Entpd1 Ectonucleoside triphosphate diphosphohydrolase 1, Rattus norvegicus [P97687]

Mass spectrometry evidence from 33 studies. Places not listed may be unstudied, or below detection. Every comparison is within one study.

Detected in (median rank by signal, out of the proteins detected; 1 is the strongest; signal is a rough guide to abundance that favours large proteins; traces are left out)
lung — rank 800 of 5100 (3 studies, 590 to 1400)
glomerulus — rank 970 of 6200 (1 study)
biotube graft — rank 560 of 1600 (1 study)
prostate — rank 1100 of 3900 (1 study)
heart left ventricle — rank 1200 of 3600 (2 studies, 840 to 1500)
kidney tubules — rank 1900 of 5900 (1 study)
spleen — rank 1400 of 2600 (1 study)
cochlea — rank 1300 of 2000 (1 study)
kidney — rank 2500 of 6200 (4 studies, 1600 to 3400)
neurointermediate lobe of pituitary — rank 2800 of 7000 (1 study)
cardiomyocytes — rank 2200 of 4000 (1 study)
heart — rank 2300 of 4200 (5 studies, 1100 to 2700)
spinal cord — rank 3100 of 5700 (4 studies, 1600 to 3300)
lateral septum — rank 2500 of 3800 (1 study)
submandibular gland — rank 2800 of 4700 (1 study)
trigeminal ganglion — rank 2900 of 4800 (1 study)
frontal cortex — rank 2900 of 4800 (1 study)
testis — rank 2900 of 4200 (2 studies, 2000 to 3800)
NR8383 cells — rank 3500 of 6000 (1 study)
cerebellum molecular layer — rank 3200 of 5100 (1 study)
hippocampus — rank 4100 of 8000 (3 studies, 3500 to 4900)
cerebellar white matter — rank 3300 of 4900 (1 study)
bone marrow mesenchymal stromal cells — rank 4500 of 7300 (1 study)

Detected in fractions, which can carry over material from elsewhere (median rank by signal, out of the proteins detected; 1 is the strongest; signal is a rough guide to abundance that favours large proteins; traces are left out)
cortical neurons, cell surface — rank 200 of 830 (1 study)

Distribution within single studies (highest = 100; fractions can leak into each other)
lung 100, heart 32, spleen 21, kidney 17, down to brain 7
lung 100, kidney 25, testis 22
microvascular fragment spheroids 100, angiotumoroids 17

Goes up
angiotumoroid (tumor cells plus microvascular fragments) vs tumor cell spheroid — angiotumoroids of primary rat breast tumor cells co-cultured with adipose-derived microvascular fragments in low-attachment culture vs spheroids of primary rat breast tumor cells grown in low-attachment culture — quantified only in Angiotumoroid (n=4)
MCAO with 7 days reperfusion vs sham — right cerebral cortex of adult rats — 2.8x (n=4)
MCAO with 14 days reperfusion vs sham — right cerebral cortex of adult rats — 2.6x (n=4)
NHE6 knockout vs wild type — hippocampus of 8.5-month-old male rats — 1.4x (n=7)

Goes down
angiotumoroid (tumor cells plus microvascular fragments) vs microvascular fragment spheroid — angiotumoroids of primary rat breast tumor cells co-cultured with adipose-derived microvascular fragments in low-attachment culture vs spheroids of rat adipose-derived microvascular fragments grown in low-attachment culture — 5.9x (n=4)

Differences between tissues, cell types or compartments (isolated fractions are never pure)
kidney vs lung — Rattus norvegicus — 5.3x lower (n=8, technical repeats)
tubules vs glomeruli, after ex vivo perifusion — Rattus norvegicus — 3.5x lower (n=3)
lung vs kidney — Rattus norvegicus — 3.6x higher (n=4)
skeletal muscle vs heart — Rattus norvegicus — 2.1x lower (n=8, technical repeats)